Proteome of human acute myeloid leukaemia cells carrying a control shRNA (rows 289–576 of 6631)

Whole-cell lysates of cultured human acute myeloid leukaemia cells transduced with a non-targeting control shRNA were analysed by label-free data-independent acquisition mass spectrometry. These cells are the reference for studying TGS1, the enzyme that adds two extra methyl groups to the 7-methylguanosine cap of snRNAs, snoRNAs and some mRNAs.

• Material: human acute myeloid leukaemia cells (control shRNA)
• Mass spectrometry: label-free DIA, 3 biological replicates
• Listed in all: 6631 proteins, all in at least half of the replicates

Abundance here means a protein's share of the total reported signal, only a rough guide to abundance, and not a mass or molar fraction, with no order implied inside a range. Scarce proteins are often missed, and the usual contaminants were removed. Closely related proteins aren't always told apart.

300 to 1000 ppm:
gene_name,protein_id,protein
AARS1,P49588,"Alanine--tRNA ligase, cytoplasmic"
ACAA2,P42765,"3-ketoacyl-CoA thiolase, mitochondrial"
ACADVL,P49748,"Very long-chain specific acyl-CoA dehydrogenase, mitochondrial"
ACLY,P53396,ATP-citrate synthase
ACOT13,Q9NPJ3,Acyl-coenzyme A thioesterase 13
ACOT7,O00154,Cytosolic acyl coenzyme A thioester hydrolase
ACTN4,O43707,Alpha-actinin-4
ACY1,Q03154,Aminoacylase-1
ADH5,P11766,Alcohol dehydrogenase class-3
AKR1B1,P15121,Aldo-keto reductase family 1 member B1
ANP32B,Q92688,Acidic leucine-rich nuclear phosphoprotein 32 family member B
ANP32E,Q9BTT0,Acidic leucine-rich nuclear phosphoprotein 32 family member E
API5,Q9BZZ5,Apoptosis inhibitor 5
ARL8A/ARL8B,Q96BM9,ADP-ribosylation factor-like protein 8A
ATIC,P31939,Bifunctional purine biosynthesis protein ATIC
ATP5F1C,P36542,"ATP synthase F(1) complex subunit gamma, mitochondrial"
ATP5PB,P24539,"ATP synthase peripheral stalk subunit b, mitochondrial"
B2M,P61769,Beta-2-microglobulin
BCLAF1,Q9NYF8,Bcl-2-associated transcription factor 1
C1QBP,Q07021,"Complement component 1 Q subcomponent-binding protein, mitochondrial"
CAPG,P40121,Macrophage-capping protein
CAPZA1,P52907,F-actin-capping protein subunit alpha-1
CBR1,P16152,Carbonyl reductase [NADPH] 1
CBX3,Q13185,Chromobox protein homolog 3
CDC40,O60508,Pre-mRNA-processing factor 17
CHORDC1,Q9UHD1,Cysteine and histidine-rich domain-containing protein 1
CKAP4,Q07065,Cytoskeleton-associated protein 4
CLTC,Q00610,Clathrin heavy chain 1
CMPK1,P30085,UMP-CMP kinase
CNBP,P62633,CCHC-type zinc finger nucleic acid binding protein
CORO1B,Q9BR76,Coronin-1B
COTL1,Q14019,Coactosin-like protein
COX4I1,P13073,"Cytochrome c oxidase subunit 4 isoform 1, mitochondrial"
CPNE1,Q99829,Copine-1
CRKL,P46109,Crk-like protein
CSK,P41240,Tyrosine-protein kinase CSK
CTSD,P07339,Cathepsin D
CUL5,Q93034,Cullin-5
CYCS,P99999,Cytochrome c
CYRIB,Q9NUQ9,CYFIP-related Rac1 interactor B
DARS1,P14868,"Aspartate--tRNA ligase, cytoplasmic"
DAZAP1,Q96EP5,DAZ-associated protein 1
DDOST,P39656,Dolichyl-diphosphooligosaccharide--protein glycosyltransferase 48 kDa subunit
DDTL/DDT,A6NHG4,D-dopachrome decarboxylase-like protein
DDX21,Q9NR30,Nucleolar RNA helicase 2
DDX39B,Q13838,Spliceosome RNA helicase DDX39B
DDX3X,O00571,ATP-dependent RNA helicase DDX3X
DDX5,P17844,Probable ATP-dependent RNA helicase DDX5
DECR1,Q16698,"2,4-dienoyl-CoA reductase [(3E)-enoyl-CoA-producing], mitochondrial"
DHX15,O43143,ATP-dependent RNA helicase DHX15
DHX9,Q08211,ATP-dependent RNA helicase A
DLD,P09622,"Dihydrolipoyl dehydrogenase, mitochondrial"
DNPH1,O43598,5-hydroxymethyl-dUMP N-hydrolase
DPYSL2,Q16555,Dihydropyrimidinase-related protein 2
ECH1,Q13011,"Delta(3,5)-Delta(2,4)-dienoyl-CoA isomerase, mitochondrial"
ECHS1,P30084,"Enoyl-CoA hydratase, mitochondrial"
EEF1B2,P24534,Elongation factor 1-beta
EEF1G,P26641,Elongation factor 1-gamma
EIF1AX,P47813,"Eukaryotic translation initiation factor 1A, X-chromosomal"
EIF1AY/EIF1AX,O14602,"Eukaryotic translation initiation factor 1A, Y-chromosomal"
EIF2S1,P05198,Eukaryotic translation initiation factor 2 subunit 1
EIF2S3,P41091,Eukaryotic translation initiation factor 2 subunit 3
EIF3A,Q14152,Eukaryotic translation initiation factor 3 subunit A
EIF3B,P55884,Eukaryotic translation initiation factor 3 subunit B
EIF3C,Q99613,Eukaryotic translation initiation factor 3 subunit C
EIF3D,O15371,Eukaryotic translation initiation factor 3 subunit D
EIF3E,P60228,Eukaryotic translation initiation factor 3 subunit E
EIF3G,O75821,Eukaryotic translation initiation factor 3 subunit G
EIF3H,O15372,Eukaryotic translation initiation factor 3 subunit H
EIF4A3,P38919,Eukaryotic initiation factor 4A-III
EPHX2,P34913,Bifunctional epoxide hydrolase 2
EPRS1,P07814,Bifunctional glutamate/proline--tRNA ligase
ERP44,Q9BS26,Endoplasmic reticulum resident protein 44
ETF1,P62495,Eukaryotic peptide chain release factor subunit 1
ETFA,P13804,"Electron transfer flavoprotein subunit alpha, mitochondrial"
FBP1,P09467,"Fructose-1,6-bisphosphatase 1"
FKBP3,Q00688,Peptidyl-prolyl cis-trans isomerase FKBP3
FLNA,P21333,Filamin-A
G3BP1,Q13283,Ras GTPase-activating protein-binding protein 1
GALK1,P51570,Galactokinase
GART,P22102,Trifunctional purine biosynthetic protein adenosine-3
GFPT1,Q06210,Glutamine--fructose-6-phosphate aminotransferase [isomerizing] 1
GLO1,Q04760,Lactoylglutathione lyase
GLUD1,P00367,"Glutamate dehydrogenase 1, mitochondrial"
GRPEL1,Q9HAV7,"GrpE protein homolog 1, mitochondrial"
H3-7,Q5TEC6,Histone H3-7
HADH,Q16836,"Hydroxyacyl-coenzyme A dehydrogenase, mitochondrial"
HADHA,P40939,"Trifunctional enzyme subunit alpha, mitochondrial"
HARS1,P12081,"Histidine--tRNA ligase, cytoplasmic"
HLA-A,P04439,"HLA class I histocompatibility antigen, A alpha chain"
HNRNPDL,O14979,Heterogeneous nuclear ribonucleoprotein D-like
HNRNPH1/HNRNPH2,P31943,Heterogeneous nuclear ribonucleoprotein H
HNRNPR,O43390,Heterogeneous nuclear ribonucleoprotein R
HPRT1,P00492,Hypoxanthine-guanine phosphoribosyltransferase
HSD17B10,Q99714,3-hydroxyacyl-CoA dehydrogenase type-2
HSD17B4,P51659,Peroxisomal multifunctional enzyme type 2
HSPA4,P34932,Heat shock 70 kDa protein 4
HSPA6,P17066,Heat shock 70 kDa protein 6
IDH2,P48735,"Isocitrate dehydrogenase [NADP], mitochondrial"
ILF2,Q12905,Interleukin enhancer-binding factor 2
IMPDH2,P12268,Inosine-5'-monophosphate dehydrogenase 2
INPP5D,Q92835,"Phosphatidylinositol 3,4,5-trisphosphate 5-phosphatase 1"
INTS2,Q9H0H0,Integrator complex subunit 2
IVD,P26440,"Isovaleryl-CoA dehydrogenase, mitochondrial"
KARS1,Q15046,Lysine--tRNA ligase
LGALS1,P09382,Galectin-1
LRPPRC,P42704,"Leucine-rich PPR motif-containing protein, mitochondrial"
LRRC47,Q8N1G4,Leucine-rich repeat-containing protein 47
MAT2A,P31153,S-adenosylmethionine synthase isoform type-2
MATR3,P43243,Matrin-3
MBNL1,Q9NR56,Muscleblind-like protein 1
MCM2,P49736,DNA replication licensing factor MCM2
MCM6,Q14566,DNA replication licensing factor MCM6
MCM7,P33993,DNA replication licensing factor MCM7
ME2,P23368,"NAD-dependent malic enzyme, mitochondrial"
MRPL17,Q9NRX2,Large ribosomal subunit protein bL17m
MTHFD1,P11586,"C-1-tetrahydrofolate synthase, cytoplasmic"
MTRFR,Q9H3J6,Mitochondrial translation release factor in rescue
MYL12B/MYL12A,O14950,Myosin regulatory light chain 12B
MYL9,P24844,Myosin regulatory light polypeptide 9
NARS1,O43776,"Asparagine--tRNA ligase, cytoplasmic"
NAXE,Q8NCW5,NAD(P)H-hydrate epimerase
NDUFV1,P49821,"NADH dehydrogenase [ubiquinone] flavoprotein 1, mitochondrial"
NIT2,Q9NQR4,Omega-amidase NIT2
NOLC1,Q14978,Nucleolar and coiled-body phosphoprotein 1
NONO,Q15233,Non-POU domain-containing octamer-binding protein
NT5C,Q8TCD5,"5'(3')-deoxyribonucleotidase, cytosolic type"
NUCKS1,Q9H1E3,Nuclear ubiquitous casein and cyclin-dependent kinase substrate 1
OGFR,Q9NZT2,Opioid growth factor receptor
OLA1,Q9NTK5,Obg-like ATPase 1
OXCT1,P55809,"Succinyl-CoA:3-ketoacid coenzyme A transferase 1, mitochondrial"
PABPC4,Q13310,Polyadenylate-binding protein 4
PAFAH1B1,P43034,Platelet-activating factor acetylhydrolase IB subunit beta
PCBP2,Q15366,Poly(rC)-binding protein 2
PCNA,P12004,Proliferating cell nuclear antigen
PDHA1,P08559,"Pyruvate dehydrogenase E1 component subunit alpha, somatic form, mitochondrial"
PEBP1,P30086,Phosphatidylethanolamine-binding protein 1
PFDN1,O60925,Prefoldin subunit 1
PFKP,Q01813,"ATP-dependent 6-phosphofructokinase, platelet type"
PGD,P52209,"6-phosphogluconate dehydrogenase, decarboxylating"
PHB1,P35232,Prohibitin 1
PHF5A,Q7RTV0,PHD finger-like domain-containing protein 5A
PHGDH,O43175,D-3-phosphoglycerate dehydrogenase
PLD3,Q8IV08,5'-3' exonuclease PLD3
PLEC,Q15149,Plectin
PNP,P00491,Purine nucleoside phosphorylase
PPAT,Q06203,Amidophosphoribosyltransferase
PPIF,P30405,"Peptidyl-prolyl cis-trans isomerase F, mitochondrial"
PPOX,P50336,Protoporphyrinogen oxidase
PPP1CC/PPP1CA/PPP1CB,P36873,Serine/threonine-protein phosphatase PP1-gamma catalytic subunit
PPP2R1A,P30153,Serine/threonine-protein phosphatase 2A 65 kDa regulatory subunit A alpha isoform
PRDX5,P30044,"Peroxiredoxin-5, mitochondrial"
PRMT1,Q99873,Protein arginine N-methyltransferase 1
PRPF19,Q9UMS4,Pre-mRNA-processing factor 19
PRTN3,P24158,Myeloblastin
PSAT1,Q9Y617,Phosphoserine aminotransferase
PSMA3,P25788,Proteasome subunit alpha type-3
PSMA7,O14818,Proteasome subunit alpha type-7
PSMB1,P20618,Proteasome subunit beta type-1
PSMB4,P28070,Proteasome subunit beta type-4
PSMB6,P28072,Proteasome subunit beta type-6
PSPC1,Q8WXF1,Paraspeckle component 1
PTGR1,Q14914,Prostaglandin reductase 1
PYCARD,Q9ULZ3,Apoptosis-associated speck-like protein containing a CARD
RAB7A,P51149,Ras-related protein Rab-7a
RAP1B/RAP1A,P61224,Ras-related protein Rap-1b
RBBP4/RBBP7,Q09028,Histone-binding protein RBBP4
RNASET2,O00584,Ribonuclease T2
RNPEP,Q9H4A4,Aminopeptidase B
RPL13A,P40429,Large ribosomal subunit protein uL13
RPL14,P50914,Large ribosomal subunit protein eL14
RPL17,P18621,Large ribosomal subunit protein uL22
RPL21,P46778,Large ribosomal subunit protein eL21
RPL23,P62829,Large ribosomal subunit protein uL14
RPL30,P62888,Large ribosomal subunit protein eL30
RPL34,P49207,Large ribosomal subunit protein eL34
RPL35A,P18077,Large ribosomal subunit protein eL33
RPL37A,P61513,Large ribosomal subunit protein eL43
RPL38,P63173,Large ribosomal subunit protein eL38
RPN1,P04843,Dolichyl-diphosphooligosaccharide--protein glycosyltransferase subunit 1
RPS24,P62847,Small ribosomal subunit protein eS24
RPS26/RPS26P11,P62854,Small ribosomal subunit protein eS26
RRM1,P23921,Ribonucleoside-diphosphate reductase large subunit
RTCB,Q9Y3I0,RNA-splicing ligase RtcB homolog
RUVBL1,Q9Y265,RuvB-like 1
RUVBL2,Q9Y230,RuvB-like 2
SARNP,P82979,SAP domain-containing ribonucleoprotein
SARS1,P49591,"Serine--tRNA ligase, cytoplasmic"
SCO1,O75880,"Protein SCO1 homolog, mitochondrial"
SF3A1,Q15459,Splicing factor 3A subunit 1
SF3A3,Q12874,Splicing factor 3A subunit 3
SF3B1,O75533,Splicing factor 3B subunit 1
SF3B3,Q15393,Splicing factor 3B subunit 3
SFXN1,Q9H9B4,Sideroflexin-1
SH3BGRL,O75368,Adapter SH3BGRL
SH3BGRL3,Q9H299,SH3 domain-binding glutamic acid-rich-like protein 3
SLC25A5,P05141,ADP/ATP translocase 2
SLC3A2,P08195,Amino acid transporter heavy chain SLC3A2
SND1,Q7KZF4,Staphylococcal nuclease domain-containing protein 1
SNRPA1,P09661,U2 small nuclear ribonucleoprotein A'
SNRPF,P62306,Small nuclear ribonucleoprotein F
SNU13,P55769,NHP2-like protein 1
SOD2,P04179,"Superoxide dismutase [Mn], mitochondrial"
SRGAP2,O75044,SLIT-ROBO Rho GTPase-activating protein 2
SRM,P19623,Spermidine synthase
SRP14,P37108,Signal recognition particle 14 kDa protein
SRP9,P49458,Signal recognition particle 9 kDa protein
SRRT,Q9BXP5,Serrate RNA effector molecule homolog
SRSF5,Q13243,Serine/arginine-rich splicing factor 5
ST13,P50502,Hsc70-interacting protein
SYNCRIP,O60506,Heterogeneous nuclear ribonucleoprotein Q
TCEA1,P23193,Transcription elongation factor A protein 1
THRAP3,Q9Y2W1,Thyroid hormone receptor-associated protein 3
TLN1,Q9Y490,Talin-1
TMEM109,Q9BVC6,Voltage-gated monoatomic cation channel TMEM109
TMSB4X,P62328,Thymosin beta-4
TPM3,P06753,Tropomyosin alpha-3 chain
TRA2B,P62995,Transformer-2 protein homolog beta
TRAP1,Q12931,"Heat shock protein 75 kDa, mitochondrial"
TXNDC17,Q9BRA2,Thioredoxin domain-containing protein 17
TXNDC5,Q8NBS9,Thioredoxin domain-containing protein 5
TXNL1,O43396,Thioredoxin-like protein 1
U2AF2,P26368,Splicing factor U2AF 65 kDa subunit
UBA2,Q9UBT2,SUMO-activating enzyme subunit 2
UBE2M,P61081,NEDD8-conjugating enzyme Ubc12
UBE2N,P61088,Ubiquitin-conjugating enzyme E2 N
UBE2V1/UBE2V2,Q13404,Ubiquitin-conjugating enzyme E2 variant 1
UBE2V2,Q15819,Ubiquitin-conjugating enzyme E2 variant 2
UBXN1,Q04323,UBX domain-containing protein 1
UGP2,Q16851,UTP--glucose-1-phosphate uridylyltransferase
USE1,Q9NZ43,Vesicle transport protein USE1
VAPA,Q9P0L0,Vesicle-associated membrane protein-associated protein A
VBP1,P61758,Prefoldin subunit 3
VCL,P18206,Vinculin
VPS26A,O75436,Vacuolar protein sorting-associated protein 26A
WDR1,O75083,WD repeat-containing protein 1
YARS1,P54577,"Tyrosine--tRNA ligase, cytoplasmic"

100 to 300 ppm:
symbol,accession,protein_name
ACO2,Q99798,"Aconitate hydratase, mitochondrial"
ADSS2,P30520,Adenylosuccinate synthetase isozyme 2
AIMP1,Q12904,Aminoacyl tRNA synthase complex-interacting multifunctional protein 1
ALDH9A1,P49189,4-trimethylaminobutyraldehyde dehydrogenase
ANXA4,P09525,Annexin A4
ARL8B,Q9NVJ2,ADP-ribosylation factor-like protein 8B
ATP1A1,P05023,Sodium/potassium-transporting ATPase subunit alpha-1
ATP5F1E/ATP5F1EP2,P56381,"ATP synthase F(1) complex subunit epsilon, mitochondrial"
CALM1/CALM2/CALM3,P0DP23,Calmodulin-1
CAPN1,P07384,Calpain-1 catalytic subunit
CSE1L,P55060,Exportin-2
CYC1,P08574,"Cytochrome c1, heme protein, mitochondrial"
DNAJA2,O60884,DnaJ homolog subfamily A member 2
DYNLL1/DYNLL2,P63167,"Dynein light chain 1, cytoplasmic"
EEF1D,P29692,Elongation factor 1-delta
EPB41L2,O43491,Band 4.1-like protein 2
FKBP1A,P62942,Peptidyl-prolyl cis-trans isomerase FKBP1A
GLOD4,Q9HC38,Glyoxalase domain-containing protein 4
GRHPR,Q9UBQ7,Glyoxylate reductase/hydroxypyruvate reductase
GSPT1/GSPT2,P15170,Eukaryotic peptide chain release factor GTP-binding subunit ERF3A
HMGB2,P26583,High mobility group protein B2
HSPB1,P04792,Heat shock protein beta-1
HYOU1,Q9Y4L1,Hypoxia up-regulated protein 1
IARS1,P41252,"Isoleucine--tRNA ligase, cytoplasmic"
KPNB1,Q14974,Importin subunit beta-1
LONP1,P36776,"Lon protease homolog, mitochondrial"
NAA15,Q9BXJ9,"N-alpha-acetyltransferase 15, NatA auxiliary subunit"
NANS,Q9NR45,N-acetylneuraminate-9-phosphate synthase
NOP2,P46087,28S rRNA (cytosine(4447)-C(5))-methyltransferase
OAT,P04181,"Ornithine aminotransferase, mitochondrial"
PCMT1,P22061,Protein-L-isoaspartate(D-aspartate) O-methyltransferase
PDHB,P11177,"Pyruvate dehydrogenase E1 component subunit beta, mitochondrial"
PFAS,O15067,Phosphoribosylformylglycinamidine synthase
PGM1,P36871,Phosphoglucomutase-1
PLPBP,O94903,Pyridoxal phosphate homeostasis protein
PQBP1,O60828,Polyglutamine-binding protein 1
PSMA5,P28066,Proteasome subunit alpha type-5
PSME3,P61289,Proteasome activator complex subunit 3
QKI,Q96PU8,KH domain-containing RNA-binding protein QKI
RPS27,P42677,Small ribosomal subunit protein eS27
SCP2,P22307,Sterol carrier protein 2
SF3B6,Q9Y3B4,Splicing factor 3B subunit 6
SLC25A3,Q00325,Solute carrier family 25 member 3
SNX2,O60749,Sorting nexin-2
TARS1,P26639,"Threonine--tRNA ligase 1, cytoplasmic"
TMED10,P49755,Transmembrane emp24 domain-containing protein 10
TMX1,Q9H3N1,Thioredoxin-related transmembrane protein 1
TPP2,P29144,Tripeptidyl-peptidase 2
TRIM28,Q13263,Transcription intermediary factor 1-beta
TYMP,P19971,Thymidine phosphorylase
U2SURP,O15042,U2 snRNP-associated SURP motif-containing protein